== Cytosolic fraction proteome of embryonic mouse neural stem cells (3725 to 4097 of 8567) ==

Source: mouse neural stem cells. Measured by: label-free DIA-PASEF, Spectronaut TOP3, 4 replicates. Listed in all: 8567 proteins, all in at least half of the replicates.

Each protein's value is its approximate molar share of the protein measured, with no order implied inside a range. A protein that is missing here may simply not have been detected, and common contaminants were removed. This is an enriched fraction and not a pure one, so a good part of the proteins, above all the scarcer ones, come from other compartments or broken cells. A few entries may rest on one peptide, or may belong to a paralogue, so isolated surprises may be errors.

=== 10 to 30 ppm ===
Long-chain specific acyl-CoA dehydrogenase, mitochondrial (Acadl): usual location: mitochondrion
tRNA-specific adenosine deaminase 1 (Adat1)
Adhesion G-protein coupled receptor V1 (Adgrv1): usual location: cell membrane and cell projection
Alpha-protein kinase 2 (Alpk2): usual location: basolateral cell membrane
Alsin (Als2)
Anaphase-promoting complex subunit 7 (Anapc7): usual location: cytoplasm and cytoskeleton
Ankyrin repeat and LEM domain-containing protein 2 (Ankle2): usual location: endoplasmic reticulum
Annexin A4 (Anxa4): usual location: zymogen granule membrane
Serine/threonine-protein kinase A-Raf (Araf)
ADP-ribosylation factor 6 (Arf6): usual location: cytoplasm and cytosol
Rho guanine nucleotide exchange factor 40 (Arhgef40): usual location: cytoplasm
Armadillo repeat-containing protein 6 (Armc6)
Armadillo repeat-containing X-linked protein 3 (Armcx3): usual location: mitochondrion and cytoplasm
Ubiquitin-like protein ATG12 (Atg12): usual location: cytoplasm and preautophagosomal structure membrane
ATPase inhibitor, mitochondrial (Atp5if1): usual location: mitochondrion
Serine/threonine-protein kinase ATR (Atr): usual location: nucleus and chromosome
BAG family molecular chaperone regulator 4 (Bag4): usual location: cytoplasm
BBSome complex member BBS7 (Bbs7): usual location: cell projection and cilium membrane
BCAS3 microtubule associated cell migration factor (Bcas3): usual location: nucleus and cytoplasm
Bridge-like lipid transfer protein family member 1 (Bltp1): usual location: cell membrane and endoplasmic reticulum
Vesicle transport protein SEC20 (Bnip1): usual location: endoplasmic reticulum and mitochondrion
Bromodomain-containing protein 3 (Brd3): usual location: nucleus and chromosome
Ribosome biogenesis protein BRX1 homolog (Brix1): usual location: nucleus and nucleolus
Calcium channel flower homolog (Cacfd1): usual location: cell membrane and vesicle
Cell adhesion molecule 4 (Cadm4): usual location: membrane
Calcium-dependent secretion activator 1 (Cadps): usual location: synapse and cytoplasmic vesicle
Calcium/calmodulin-dependent protein kinase type II subunit alpha (Camk2a): usual location: cytoplasm and synapse
CaM kinase-like vesicle-associated protein (Camkv): usual location: cell membrane and cytoplasmic vesicle membrane
Calmodulin-regulated spectrin-associated protein 3 (Camsap3): usual location: cytoplasm and cytoskeleton
E3 ubiquitin-protein ligase CBL-B (Cblb): usual location: cytoplasm
Coiled-coil domain-containing protein 91 (Ccdc91): usual location: membrane and Golgi
Centriolar coiled-coil protein of 110 kDa (Ccp110): usual location: cytoplasm and cytoskeleton
CD2-associated protein (Cd2ap): usual location: cytoplasm and cytoskeleton
Serine/threonine-protein kinase MRCK alpha (Cdc42bpa): usual location: cytoplasm and cell projection
CDC42 small effector protein 2 (Cdc42se2): usual location: cytoplasm and cytoskeleton
Threonylcarbamoyladenosine tRNA methylthiotransferase (Cdkal1): usual location: endoplasmic reticulum
Chromodomain Y-like protein (Cdyl): usual location: nucleus and chromosome
Centromere-associated protein E (Cenpe): usual location: cytoplasm and cytoskeleton
Centrosomal protein of 57 kDa (Cep57): usual location: nucleus and cytoplasm
Cilia- and flagella-associated protein 300 (Cfap300): usual location: cytoplasm and cytoskeleton
Cilia- and flagella-associated protein 43 (Cfap43): usual location: cell projection and cilium
Cilia- and flagella-associated protein 65 (Cfap65): usual location: cell projection and cilium
Chromodomain-helicase-DNA-binding protein 2 (Chd2): usual location: nucleus
Cytosolic iron-sulfur assembly component 3 (Ciao3)
CLK4-associating serine/arginine rich protein (Clasrp): usual location: nucleus and nucleoplasm
Protein canopy homolog 4 (Cnpy4): usual location: secreted
Contactin-2 (Cntn2): usual location: cell membrane
Centriolin (Cntrl): usual location: cytoplasm and cytoskeleton
Procollagen galactosyltransferase 1 (Colgalt1): usual location: endoplasmic reticulum
COMM domain-containing protein 6 (Commd6): usual location: nucleus and cytoplasm
Cytochrome c oxidase subunit 7B, mitochondrial (Cox7b): usual location: mitochondrion
Ketimine reductase mu-crystallin (Crym): usual location: cytoplasm
Cystatin-C (Cst3): usual location: secreted
Cleavage stimulation factor subunit 1 (Cstf1): usual location: nucleus
Catenin delta-2 (Ctnnd2): usual location: nucleus and cell junction
CYFIP-related Rac1 interactor A (Cyria): usual location: membrane
DALR anticodon-binding domain-containing protein 3 (Dalrd3)
Aspartate--tRNA ligase, mitochondrial (Dars2): usual location: mitochondrion
Death domain-associated protein 6 (Daxx): usual location: cytoplasm and nucleus
mRNA-decapping enzyme 1A (Dcp1a): usual location: cytoplasm and p-body
ATP-dependent RNA helicase DDX3Y (Ddx3y): usual location: cytoplasm and nucleus
Probable ATP-dependent RNA helicase DDX52 (Ddx52): usual location: nucleus and nucleolus
ATP-dependent RNA helicase DDX54 (Ddx54): usual location: nucleus and nucleolus
DENN domain-containing protein 2A (Dennd2a): usual location: cytoplasm and cytoskeleton
Protein DGCR6 (Dgcr6)
Disco-interacting protein 2 homolog A (Dip2a): usual location: cell membrane and mitochondrion
Protein kintoun (Dnaaf2): usual location: cytoplasm and dynein axonemal particle
DnaJ homolog subfamily C member 21 (Dnajc21): usual location: cytoplasm and nucleus
DNA (cytosine-5)-methyltransferase 3A (Dnmt3a): usual location: nucleus and chromosome
Dedicator of cytokinesis protein 11 (Dock11)
D-aminoacyl-tRNA deacylase 2 (Dtd2): usual location: cytoplasm
Cytoplasmic dynein 2 intermediate chain 2 (Dync2i2): usual location: cytoplasm and cytoskeleton
E2F-associated phosphoprotein (Eapp): usual location: cytoplasm and nucleus
Transcription factor COE2 (Ebf2): usual location: nucleus
Probable rRNA-processing protein EBP2 (Ebna1bp2): usual location: nucleus and nucleolus
Protein ecdysoneless homolog (Ecd): usual location: cytoplasm and nucleus
Protein ECT2 (Ect2): usual location: nucleus and cytoplasm
EEF1A lysine methyltransferase 1 (Eef1akmt1): usual location: cytoplasm
EH domain-containing protein 4 (Ehd4): usual location: early endosome membrane and recycling endosome membrane
eIF-2-alpha kinase GCN2 (Eif2ak4): usual location: cytoplasm
Ribosomal RNA small subunit methyltransferase NEP1 (Emg1): usual location: nucleus and nucleolus
BRCA2-interacting transcriptional repressor EMSY (Emsy): usual location: nucleus
Gamma-enolase (Eno2): usual location: cytoplasm and cell membrane
Band 4.1-like protein 5 (Epb41l5): usual location: cytoplasm and cell junction
Exocyst complex component 6B (Exoc6b)
FAS-associated death domain protein (Fadd): usual location: cytoplasm
Acyl-CoA (8-3)-desaturase (Fads1): usual location: endoplasmic reticulum and mitochondrion
Protein FAM110A (Fam110a): usual location: cytoplasm and cytoskeleton
Constitutive coactivator of peroxisome proliferator-activated receptor gamma (Fam120b): usual location: nucleus
Protein FAM136A (Fam136a)
Soluble lamin-associated protein of 75 kDa (Fam169a): usual location: nucleus
Protein FAM193B (Fam193b): usual location: cytoplasm and nucleus
Protein FAM216A (Fam216a)
F-box only protein 30 (Fbxo30)
F-box only protein 5 (Fbxo5): usual location: nucleus and cytoplasm
Fibroblast growth factor receptor 3 (Fgfr3): usual location: cell membrane and cytoplasmic vesicle
Pre-mRNA 3'-end-processing factor FIP1 (Fip1l1): usual location: nucleus
Flt3-interacting zinc finger protein 1 (Fiz1): usual location: cytoplasm and nucleus
Peptidyl-prolyl cis-trans isomerase FKBP9 (Fkbp9): usual location: endoplasmic reticulum
Leucine-rich repeat transmembrane protein FLRT3 (Flrt3): usual location: cell membrane and presynaptic cell membrane
Forkhead box protein K2 (Foxk2): usual location: nucleus and cytoplasm
Protein furry homolog (Fry): usual location: cytoplasm and cytoskeleton
Glutamine amidotransferase-like class 1 domain-containing protein 3, mitochondrial (Gatd3): usual location: mitochondrion
GRIP and coiled-coil domain-containing protein 2 (Gcc2): usual location: cytoplasm and Golgi
Intron Large complex component GCFC2 (Gcfc2): usual location: nucleus and nucleoplasm
Lysophospholipase D GDPD1 (Gdpd1): usual location: cytoplasm and membrane
GDP-D-glucose phosphorylase 1 (Gdpgp1): usual location: cytoplasm
Gem-associated protein 7 (Gemin7): usual location: nucleus and nucleoplasm
FAD-linked sulfhydryl oxidase ALR (Gfer): usual location: mitochondrion
Gamma-glutamylcyclotransferase (Ggct)
ARF GTPase-activating protein GIT2 (Git2)
Alpha-galactosidase A (Gla): usual location: lysosome
Glutaredoxin-1 (Glrx): usual location: cytoplasm
Glycerol-3-phosphate dehydrogenase 1-like protein (Gpd1l): usual location: cytoplasm
Glutathione S-transferase C-terminal domain-containing protein (Gstcd): usual location: cytoplasm
Maleylacetoacetate isomerase (Gstz1): usual location: cytoplasm
Small RNA 2'-O-methyltransferase (Henmt1): usual location: cytoplasm
3-hydroxyisobutyryl-CoA hydrolase, mitochondrial (Hibch): usual location: mitochondrion
Protein HID1 (Hid1): usual location: cytoplasm and Golgi
High mobility group nucleosome-binding domain-containing protein 5 (Hmgn5): usual location: nucleus
HCLS1-binding protein 3 (Hs1bp3)
(3R)-3-hydroxyacyl-CoA dehydrogenase (Hsd17b8): usual location: mitochondrion
Intraflagellar transport protein 25 homolog (Ift25): usual location: cell projection and cilium
Intraflagellar transport protein 56 (Ift56): usual location: cell projection and cilium
Intraflagellar transport protein 74 homolog (Ift74): usual location: cell projection and cilium
U3 small nucleolar ribonucleoprotein protein IMP3 (Imp3): usual location: nucleus and nucleolus
Type II inositol 1,4,5-trisphosphate 5-phosphatase (Inpp5b): usual location: cytoplasm and cytosol
Integrator complex subunit 4 (Ints4): usual location: nucleus and cytoplasm
Integrator complex subunit 6 (Ints6): usual location: nucleus and chromosome
Probable JmjC domain-containing histone demethylation protein 2C (Jmjd1c): usual location: nucleus
Histone acetyltransferase KAT7 (Kat7): usual location: nucleus and chromosome
Keratinocyte-associated transmembrane protein 2 (Kct2): usual location: membrane
Lysine-specific demethylase 3A (Kdm3a): usual location: cytoplasm and nucleus
Kinesin-like protein KIF3B (Kif3b): usual location: cytoplasm and cytoskeleton
Kinesin-associated protein 3 (Kifap3)
Kelch-like protein 11 (Klhl11)
Outer kinetochore KNL1 complex subunit KNL1 (Knl1): usual location: nucleus and chromosome
KICSTOR complex protein kaptin (Kptn): usual location: lysosome and cell projection
Kynurenine--oxoglutarate transaminase 3 (Kyat3)
Low-density lipoprotein receptor (Ldlr): usual location: cell membrane and membrane
Phospholysine phosphohistidine inorganic pyrophosphate phosphatase (Lhpp): usual location: cytoplasm and nucleus
LIM and cysteine-rich domains protein 1 (Lmcd1): usual location: cytoplasm and nucleus
Leucine-rich repeat-containing protein 14 (Lrrc14): usual location: cytoplasm
Leucine-rich repeat flightless-interacting protein 1 (Lrrfip1): usual location: nucleus and cytoplasm
Leucine-rich repeat- and IQ domain-containing protein 1 (Lrriq1)
U7 snRNA-associated Sm-like protein LSm10 (Lsm10): usual location: nucleus
Lanosterol synthase (Lss): usual location: endoplasmic reticulum
Protein LTO1 homolog (Lto1): usual location: nucleus
Latexin (Lxn): usual location: cytoplasm
Melanoma-associated antigen H1 (Mageh1)
Protein MAK16 homolog (Mak16): usual location: nucleus and nucleolus
Microtubule-associated protein 6 (Map6): usual location: cytoplasm and cytoskeleton
Mitogen-activated protein kinase 7 (Mapk7): usual location: cytoplasm and nucleus
Serine/threonine-protein kinase MARK1 (Mark1): usual location: cell membrane and cytoplasm
Methyl-CpG-binding domain protein 4 (Mbd4): usual location: nucleus
Mapk-regulated corepressor-interacting protein 1 (Mcrip1): usual location: nucleus and cytoplasm
Mediator of RNA polymerase II transcription subunit 14 (Med14): usual location: nucleus
Mediator of RNA polymerase II transcription subunit 31 (Med31): usual location: nucleus
tRNA N(3)-cytidine methyltransferase METTL2 (Mettl2): usual location: cytoplasm
Mitofusin-1 (Mfn1): usual location: mitochondrion
MIF4G domain-containing protein (Mif4gd): usual location: cytoplasm and nucleus
Multimerin-1 (Mmrn1): usual location: secreted
Protein MMS22-like (Mms22l): usual location: nucleus and chromosome
CDK-activating kinase assembly factor MAT1 (Mnat1): usual location: nucleus
M-phase phosphoprotein 6 (Mphosph6): usual location: nucleus and nucleolus
Large ribosomal subunit protein uL22m (Mrpl22): usual location: mitochondrion
Large ribosomal subunit protein uL4m (Mrpl4): usual location: mitochondrion
Large ribosomal subunit protein mL44 (Mrpl44): usual location: mitochondrion
Large ribosomal subunit protein mL46 (Mrpl46): usual location: mitochondrion
Small ribosomal subunit protein uS10m (Mrps10): usual location: mitochondrion
Small ribosomal subunit protein uS15m (Mrps15): usual location: mitochondrion
Small ribosomal subunit protein mS26 (Mrps26): usual location: mitochondrion
Small ribosomal subunit protein bS1m (Mrps28): usual location: mitochondrion
Large ribosomal subunit protein mL65 (Mrps30): usual location: mitochondrion
Small ribosomal subunit protein uS7m (Mrps7): usual location: mitochondrion
Small ribosomal subunit protein uS9m (Mrps9): usual location: mitochondrion
Metastasis-associated protein MTA1 (Mta1): usual location: nucleus and cytoplasm
Methylenetetrahydrofolate reductase (NADPH) (Mthfr)
Metaxin-1 (Mtx1): usual location: mitochondrion
Nascent polypeptide-associated complex subunit alpha, muscle-specific form (Naca): usual location: cytoplasm and nucleus
NADH dehydrogenase [ubiquinone] 1 alpha subcomplex subunit 5 (Ndufa5): usual location: mitochondrion
NADH dehydrogenase [ubiquinone] iron-sulfur protein 8, mitochondrial (Ndufs8): usual location: mitochondrion
Neurofascin (Nfasc): usual location: cell membrane
Transcriptional repressor NF-X1 (Nfx1): usual location: nucleus
Neuroguidin (Ngdn): usual location: nucleus and nucleolus
Nucleoside diphosphate kinase 3 (Nme3): usual location: mitochondrion and cytoplasm
Nucleolar complex protein 2 homolog (Noc2l): usual location: nucleus and nucleoplasm
Nucleolar protein 10 (Nol10): usual location: nucleus and nucleolus
Nucleolar protein 14 (Nop14): usual location: nucleus and nucleolus
COUP transcription factor 1 (Nr2f1): usual location: nucleus
Protein FAN (Nsmaf)
Non-structural maintenance of chromosomes element 3 homolog (Nsmce3): usual location: cytoplasm and nucleus
Nucleobindin-2 (Nucb2): usual location: cytoplasm and perikaryon
FMR1-interacting protein NUFIP1 (Nufip1): usual location: nucleus
Numb-like protein (Numbl): usual location: cytoplasm
Nuclear pore complex protein Nup107 (Nup107): usual location: nucleus and nuclear pore complex
Nuclear pore complex protein Nup160 (Nup160): usual location: nucleus and nuclear pore complex
OCIA domain-containing protein 1 (Ociad1): usual location: endosome
Inositol polyphosphate 5-phosphatase OCRL (Ocrl): usual location: cytoplasmic vesicle and phagosome membrane
Origin recognition complex subunit 6 (Orc6): usual location: nucleus
Oxysterol-binding protein-related protein 1 (Osbpl1a): usual location: late endosome
Protein OSCP1 (Oscp1): usual location: basal cell membrane
Oligosaccharyltransferase complex subunit OSTC (Ostc): usual location: endoplasmic reticulum and membrane
Protein kinase C and casein kinase II substrate protein 3 (Pacsin3): usual location: cytoplasm and cell membrane
PRKC apoptosis WT1 regulator protein (Pawr): usual location: cytoplasm and nucleus
Pterin-4-alpha-carbinolamine dehydratase 2 (Pcbd2)
Phosphoenolpyruvate carboxykinase [GTP], mitochondrial (Pck2): usual location: mitochondrion
Procollagen C-endopeptidase enhancer 1 (Pcolce): usual location: secreted
Prenylcysteine oxidase 1-like (Pcyox1l): usual location: secreted
PDZ and LIM domain protein 4 (Pdlim4): usual location: cytoplasm and cytoskeleton
p53 and DNA damage-regulated protein 1 (Pdrg1): usual location: cytoplasm
Peroxisomal membrane protein PEX14 (Pex14): usual location: peroxisome
Pleckstrin homology-like domain family B member 1 (Phldb1)
Pyridoxal phosphate phosphatase PHOSPHO2 (Phospho2)
Phosphatidylinositol 4-kinase beta (Pi4kb): usual location: endomembrane system and mitochondrion
Pinin (Pnn): usual location: nucleus and cell junction
Proteasome maturation protein (Pomp): usual location: cytoplasm and cytosol
Peptidyl-prolyl cis-trans isomerase C (Ppic): usual location: cytoplasm
Protein phosphatase 1E (Ppm1e): usual location: nucleus and cytoplasm
Serine/threonine-protein phosphatase 2A 55 kDa regulatory subunit B beta isoform (Ppp2r2b): usual location: cytoplasm and cytoskeleton
Serine/threonine-protein phosphatase 2A 56 kDa regulatory subunit alpha isoform (Ppp2r5a): usual location: cytoplasm and nucleus
Serine/threonine-protein phosphatase 6 regulatory subunit 2 (Ppp6r2): usual location: cytoplasm
Phosphatidylinositol 3,4,5-trisphosphate-dependent Rac exchanger 1 protein (Prex1): usual location: cytoplasm and cytosol
5'-AMP-activated protein kinase subunit beta-1 (Prkab1)
Serine/threonine-protein kinase D2 (Prkd2): usual location: cytoplasm and cell membrane
Polypyrimidine tract-binding protein 3 (Ptbp3)
Small ribosomal subunit protein mS39 (Ptcd3): usual location: mitochondrion
N-acetyltaurine hydrolase (Pter): usual location: cytoplasm and cytosol
Prostaglandin reductase 2 (Ptgr2): usual location: cytoplasm
Receptor-type tyrosine-protein phosphatase S (Ptprs): usual location: cell membrane and cell projection
Pseudouridylate synthase PUS7L (Pus7l)
Paxillin (Pxn): usual location: cytoplasm and cytoskeleton
Pyrroline-5-carboxylate reductase 1, mitochondrial (Pycr1): usual location: mitochondrion
UPF0711 protein C18orf21 homolog (Q5XFZ0)
UPF0489 protein C5orf22 homolog (Q8BGC1)
Rab-3A-interacting protein (Rab3ip): usual location: cytoplasm and nucleus
Ras-related protein Rab-8A (Rab8a): usual location: cell membrane and Golgi
Rab GTPase-binding effector protein 2 (Rabep2): usual location: cytoplasm and early endosome
DNA repair protein RAD51 homolog 3 (Rad51c): usual location: nucleus and cytoplasm
Helicase ARIP4 (Rad54l2): usual location: nucleus
Ankycorbin (Rai14): usual location: cytoplasm and cytoskeleton
Ras-related protein Ral-B (Ralb): usual location: cell membrane and midbody
Ral GTPase-activating protein subunit alpha-1 (Ralgapa1): usual location: cytoplasm and nucleus
RING finger and CHY zinc finger domain-containing protein 1 (Rchy1): usual location: nucleus and cytoplasm
Transcription factor RelB (Relb): usual location: nucleus and cytoplasm
GTP-binding protein REM 2 (Rem2): usual location: cell membrane
Reticulophagy regulator 3 (Retreg3): usual location: endoplasmic reticulum
RNA exonuclease 4 (Rexo4): usual location: nucleus and nucleolus
Rho-related GTP-binding protein RhoG (Rhog): usual location: cell membrane
Beta-citrylglutamate synthase B (Rimklb): usual location: cytoplasm
2-5A-dependent ribonuclease (Rnasel): usual location: cytoplasm and mitochondrion
E3 ubiquitin-protein ligase RNF213 (Rnf213): usual location: cytoplasm and cytosol
Ribosome production factor 2 homolog (Rpf2): usual location: nucleus and nucleolus
Ribonuclease P protein subunit p14 (Rpp14): usual location: nucleus and nucleolus
Ribosomal protein S6 kinase alpha-6 (Rps6ka6): usual location: cytoplasm and cytosol
Relaxin receptor 1 (Rxfp1): usual location: cell membrane
Scaffold attachment factor B2 (Safb2): usual location: cytoplasm and nucleus
Protein Smaug homolog 2 (Samd4b): usual location: cytoplasm and nucleus
SAM and SH3 domain-containing protein 1 (Sash1): usual location: cytoplasm
Myotubularin-related protein 5 (Sbf1): usual location: cytoplasm and perinuclear region
Succinate dehydrogenase cytochrome b560 subunit, mitochondrial (Sdhc): usual location: mitochondrion
Protein transport protein Sec24A (Sec24a): usual location: cytoplasmic vesicle and copii-coated vesicle membrane
Selenocysteine insertion sequence-binding protein 2-like (Secisbp2l)
Semaphorin-5B (Sema5b): usual location: membrane
Septin-8 (Septin8): usual location: cytoplasm and cytoskeleton
Small EDRK-rich factor 1 (Serf1): usual location: cytoplasm and cytosol
Sestrin-3 (Sesn3): usual location: cytoplasm
Splicing factor 3B subunit 5 (Sf3b5): usual location: nucleus
SH3 domain-binding protein 5-like (Sh3bp5l)
SH3 domain-containing kinase-binding protein 1 (Sh3kbp1): usual location: cytoplasm and cytoskeleton
Tyrosine-protein phosphatase non-receptor type substrate 1 (Sirpa): usual location: membrane
Solute carrier family 12 member 7 (Slc12a7): usual location: cell membrane
Monocarboxylate transporter 4 (Slc16a3): usual location: cell membrane and basolateral cell membrane
Mitochondrial dicarboxylate carrier (Slc25a10): usual location: mitochondrion
Peroxisomal membrane protein PMP34 (Slc25a17): usual location: cytoplasm and peroxisome
Zinc transporter ZIP10 (Slc39a10): usual location: cell membrane and apical cell membrane
Sodium- and chloride-dependent GABA transporter 1 (Slc6a1): usual location: cell membrane and presynapse
Large neutral amino acids transporter small subunit 1 (Slc7a5): usual location: apical cell membrane and cell membrane
Slit homolog 2 protein (Slit2): usual location: secreted
SWI/SNF-related matrix-associated actin-dependent regulator of chromatin subfamily A member 4 (Smarca4): usual location: nucleus
SWI/SNF-related matrix-associated actin-dependent regulator of chromatin subfamily E member 1 (Smarce1): usual location: nucleus
Telomerase-binding protein EST1A (Smg6): usual location: nucleus and nucleolus
Small integral membrane protein 15 (Smim15): usual location: membrane
Single-strand selective monofunctional uracil DNA glycosylase (Smug1): usual location: nucleus
Histone-lysine N-methyltransferase SMYD3 (Smyd3): usual location: cytoplasm and nucleus
Alpha-1-syntrophin (Snta1): usual location: cell membrane and sarcolemma
Vinexin (Sorbs3): usual location: cell junction and focal adhesion
Son of sevenless homolog 1 (Sos1)
Kinetochore protein Spc25 (Spc25): usual location: nucleus and chromosome
Speckle-type POZ protein (Spop): usual location: nucleus
Squalene monooxygenase (Sqle): usual location: microsome membrane and endoplasmic reticulum
Signal recognition particle receptor subunit beta (Srprb): usual location: endoplasmic reticulum
Protein phosphatase Slingshot homolog 2 (Ssh2): usual location: cytoplasm and cytoskeleton
Signal transducer and activator of transcription 3 (Stat3): usual location: cytoplasm and nucleus
Stathmin-2 (Stmn2): usual location: cytoplasm and perinuclear region
Stonin-2 (Ston2): usual location: cytoplasm and membrane
Dolichyl-diphosphooligosaccharide--protein glycosyltransferase subunit STT3A (Stt3a): usual location: endoplasmic reticulum
Syntaxin-binding protein 4 (Stxbp4): usual location: cytoplasm
Small ubiquitin-related modifier 1 (Sumo1): usual location: nucleus and cytoplasm
STAGA complex 65 subunit gamma (Supt7l): usual location: nucleus
Pre-mRNA-splicing factor SYF2 (Syf2): usual location: nucleus
Nesprin-2 (Syne2): usual location: nucleus and sarcoplasmic reticulum membrane
Nesprin-3 (Syne3): usual location: nucleus and rough endoplasmic reticulum
Synaptojanin-1 (Synj1): usual location: cytoplasm and perinuclear region
Transcriptional adapter 1 (Tada1): usual location: nucleus
Transcriptional adapter 3 (Tada3): usual location: nucleus
Transcription initiation factor TFIID subunit 12 (Taf12): usual location: nucleus
Transcription initiation factor TFIID subunit 2 (Taf2): usual location: nucleus
TAF5-like RNA polymerase II p300/CBP-associated factor-associated factor 65 kDa subunit 5L (Taf5l): usual location: nucleus
Transcription initiation factor TFIID subunit 9 (Taf9): usual location: nucleus
Transport and Golgi organization protein 6 homolog (Tango6): usual location: membrane
Transmembrane anterior posterior transformation protein 1 (Tapt1): usual location: cytoplasm and cytoskeleton
TBC1 domain family member 1 (Tbc1d1): usual location: nucleus
TBC1 domain family member 25 (Tbc1d25): usual location: cytoplasm and cytoplasmic vesicle
TBC1 domain family member 4 (Tbc1d4): usual location: cytoplasm
FAST kinase domain-containing protein 4 (Tbrg4): usual location: mitochondrion
52 kDa repressor of the inhibitor of the protein kinase (Thap12)
THO complex subunit 6 homolog (Thoc6): usual location: nucleus
Mitochondrial import inner membrane translocase subunit Tim17-B (Timm17b): usual location: mitochondrion
Mitochondrial import inner membrane translocase subunit Tim23 (Timm23): usual location: mitochondrion
Transducin-like enhancer protein 1 (Tle1): usual location: nucleus and cytoplasm
Transducin-like enhancer protein 4 (Tle4): usual location: nucleus
Putative divalent cation/proton antiporter TMEM165 (Tmem165): usual location: Golgi
Transmembrane protein 230 (Tmem230): usual location: membrane and cytoplasmic vesicle
Transmembrane protein 87A (Tmem87a): usual location: cell membrane and Golgi
Thioredoxin-related transmembrane protein 2 (Tmx2): usual location: endoplasmic reticulum and mitochondrion
Trinucleotide repeat-containing gene 6C protein (Tnrc6c)
TP53-binding protein 1 (Tp53bp1): usual location: nucleus and chromosome
Apoptosis-stimulating of p53 protein 2 (Tp53bp2): usual location: cytoplasm and perinuclear region
Tumor protein D52 (Tpd52)
EKC/KEOPS complex subunit Tprkb (Tprkb): usual location: cytoplasm and cytosol
TNF receptor-associated factor 3 (Traf3): usual location: cytoplasm and endosome
Trafficking protein particle complex subunit 2 (Trappc2): usual location: cytoplasm and perinuclear region
Zinc finger protein RFP (Trim27): usual location: nucleus and cytoplasm
E3 ubiquitin-protein ligase TRIM9 (Trim9): usual location: cytoplasm and cell projection
Triple functional domain protein (Trio): usual location: cytoplasm and cell projection
tRNA (guanine(10)-N(2))-methyltransferase TRMT11 (Trmt11): usual location: cytoplasm
Pseudouridylate synthase TRUB1 (Trub1): usual location: nucleus and cytoplasm
Tuberin (Tsc2): usual location: lysosome and cytoplasm
TSC22 domain family protein 1 (Tsc22d1): usual location: cytoplasm and nucleus
tRNA-splicing endonuclease subunit Sen54 (Tsen54): usual location: nucleus and nucleolus
18S rRNA aminocarboxypropyltransferase (Tsr3): usual location: cytoplasm
Tetratricopeptide repeat protein 21B (Ttc21b): usual location: cytoplasm and cytoskeleton
tRNA wybutosine-synthesizing protein 5 (Tyw5)
Ubiquitin-associated domain-containing protein 1 (Ubac1): usual location: cytoplasm
Ubiquitin-associated protein 1 (Ubap1): usual location: cytoplasm and cytosol
Ubiquitin-conjugating enzyme E2 E2 (Ube2e2)
E3 ubiquitin-protein ligase UBR2 (Ubr2): usual location: nucleus and chromosome
Ubiquitin carboxyl-terminal hydrolase 25 (Usp25): usual location: cytoplasm and nucleus
von Hippel-Lindau disease tumor suppressor (Vhl): usual location: cytoplasm and cell membrane
Spermatogenesis-defective protein 39 homolog (Vipas39): usual location: cytoplasm and cytoplasmic vesicle
Vacuolar protein sorting-associated protein 18 homolog (Vps18): usual location: late endosome membrane and lysosome
Vacuolar protein sorting-associated protein 33A (Vps33a): usual location: cytoplasmic vesicle and late endosome membrane
Vacuolar protein sorting-associated protein 33B (Vps33b): usual location: late endosome membrane and lysosome
Vam6/Vps39-like protein (Vps39): usual location: cytoplasm and lysosome
Syndetin (Vps50): usual location: recycling endosome and membrane
WASH complex subunit 1 (Washc1): usual location: early endosome membrane and recycling endosome membrane
WASH complex subunit 3 (Washc3): usual location: early endosome
WD repeat and coiled-coil-containing protein (Wdcp)
WD repeat and FYVE domain-containing protein 3 (Wdfy3): usual location: nucleus and cytoplasm
WD repeat domain phosphoinositide-interacting protein 3 (Wdr45b): usual location: preautophagosomal structure and lysosome
WD repeat-containing protein 62 (Wdr62): usual location: nucleus and cytoplasm
WD repeat-containing protein 91 (Wdr91): usual location: early endosome membrane and late endosome membrane
WD and tetratricopeptide repeats protein 1 (Wdtc1)
NEDD4-like E3 ubiquitin-protein ligase WWP2 (Wwp2): usual location: nucleus
E3 ubiquitin-protein ligase XIAP (Xiap): usual location: cytoplasm and nucleus
DNA repair protein complementing XP-A cells homolog (Xpa): usual location: nucleus
YLP motif-containing protein 1 (Ylpm1): usual location: nucleus
Transcriptional repressor protein YY1 (Yy1): usual location: nucleus and cytoplasm
Zinc finger CCHC domain-containing protein 9 (Zcchc9): usual location: nucleus and nucleolus
Zinc finger protein 57 (Zfp57): usual location: nucleus
Zinc finger protein 219 (Znf219): usual location: nucleus
Zinc finger SWIM domain-containing protein 8 (Zswim8): usual location: cytoplasm and cytosol